Tropomyosin alpha-1 chain (TPM1), Sus scrofa

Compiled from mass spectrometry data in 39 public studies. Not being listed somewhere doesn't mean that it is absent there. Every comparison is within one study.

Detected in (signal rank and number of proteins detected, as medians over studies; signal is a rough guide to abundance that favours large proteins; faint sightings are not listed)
* fermented sausage (Sus scrofa with Lactococcus lactis); rank 3 of 1900 (1 study)
* right ventricle; rank 6 of 5000 (1 study)
* left atrium; rank 10 of 5200 (1 study)
* right atrium; rank 10 of 5200 (1 study)
* skeletal muscle; rank 4 of 780 (1 study)
* left ventricle; rank 14 of 5000 (1 study)
* skeletal muscle (thigh); rank 9 of 1700 (1 study)
* skeletal muscle (upper arm); rank 9 of 1600 (1 study)
* heart; rank 10 of 2000 (2 studies, 8 to 13)
* heart left ventricle; rank 12 of 2400 (2 studies, 5 to 18)
* longissimus dorsi muscle; rank 24 of 5100 (1 study)
* skeletal muscle; rank 16 of 1400 (3 studies, 16 to 18)
* lung lower lobe; rank 31 of 3200 (1 study)
* lung; rank 47 of 4600 (1 study)
* jejunum (Sus scrofa domesticus with Porcine epidemic diarrhea virus); rank 26 of 1300 (1 study)
* jejunum; rank 27 of 1300 (1 study)
* lung upper lobe; rank 41 of 2900 (1 study)
* endometrium; rank 57 of 5100 (1 study)
* glomerulus; rank 36 of 1400 (1 study)
* pancreatic ductal organoids; rank 100 of 8300 (1 study)
* artery; rank 88 of 2100 (1 study)
* kidney; rank 130 of 3300 (1 study)
* anterior pituitary cells; rank 280 of 6400 (1 study)
* stomach pylorus; rank 220 of 3000 (1 study)
* lung; rank 270 of 4200 (2 studies, 190 to 350)
* proximal colon; rank 340 of 3500 (1 study)
* breast; rank 280 of 2200 (1 study)
* stomach fundus; rank 390 of 2400 (1 study)
* distal colon; rank 500 of 3200 (1 study)
* caudate nucleus; rank 690 of 5100 (1 study)
* jejunum; rank 600 of 3500 (1 study)
* liver; rank 650 of 3700 (2 studies, 580 to 720)
* blood plasma; rank 360 of 1000 (1 study)
* cerebral cortex; rank 770 of 4600 (1 study)
* ileum; rank 710 of 3300 (1 study)
* cecum; rank 740 of 3500 (1 study)
* pancreas; rank 1100 of 6500 (2 studies, 900 to 1300)
* duodenum; rank 840 of 3500 (1 study)
* granulosa cells; rank 930 of 3700 (2 studies, 400 to 1500)
* pituitary gland; rank 1200 of 6400 (1 study)
* airway leukocytes; rank 990 of 2400 (1 study)
* liver; rank 840 of 1500 (1 study)

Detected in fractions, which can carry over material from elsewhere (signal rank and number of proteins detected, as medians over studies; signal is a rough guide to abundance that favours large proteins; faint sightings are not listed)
* stomach, extracellular matrix; rank 11 of 560 (1 study)
* small intestine, extracellular matrix; rank 29 of 700 (1 study)
* esophagus, decellularized extracellular matrix; rank 13 of 93 (1 study)
* stomach, decellularized extracellular matrix; rank 24 of 310 (1 study)
* small intestine, decellularized extracellular matrix; rank 48 of 320 (1 study)
* seminal plasma, extracellular vesicles; rank 190 of 1500 (4 studies, 85 to 260)
* artery, decellularized extracellular matrix; rank 280 of 2400 (1 study)
* kidney, cytosol; rank 240 of 1600 (1 study)

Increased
* longissimus dorsi muscle of large-body Lijiang pigs | 6 months vs 0 months old, large-body Lijiang pigs | 7.7× (n=3)
* longissimus dorsi muscle of small-body Lijiang pigs | 6 months vs 0 months old, small-body Lijiang pigs | 6× (n=3)
* exudate from pork longissimus lumborum muscle, peptides below 10 kDa | storage at -2 C for 25 days vs fresh | 36× (n=3)
* exudate from pork longissimus lumborum muscle, peptides below 10 kDa | storage at 4 C for 15 days vs fresh | 71× (n=3)
* satellite cells isolated from skeletal muscle of 3-day-old pigs and expanded in culture | differentiated vs proliferating, DMD | 4.5× (n=4)

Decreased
* skeletal muscle of domestic pigs | DMD exon 52 deletion vs wild type, younger than 1 week | 2× (n=4)
* skeletal muscle of domestic pigs | DMD exon 52 deletion vs wild type, 4 months old | 1.6× (n=4)
* skeletal muscle (tibialis cranialis) of 3.5-month-old pigs | Duchenne muscular dystrophy model (DMD exon 52 deletion) vs wild type | 1.8× (n=3)